Title: Chlorocebus sabaeus ABHD11 – Abhydrolase domain containing 11 [A0A0D9S009]

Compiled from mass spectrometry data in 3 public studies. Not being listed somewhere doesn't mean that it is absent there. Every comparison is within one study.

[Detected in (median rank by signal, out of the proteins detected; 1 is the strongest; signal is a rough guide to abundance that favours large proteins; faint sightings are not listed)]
- Vero E6 cells (Chlorocebus sabaeus with Severe acute respiratory syndrome coronavirus 2)  no. 1600 of 5300 (2 studies, 1300 to 1900)
- Vero E6 cells  no. 1900 of 6100 (1 study)
- COS-7 cells  no. 3100 of 7900 (1 study)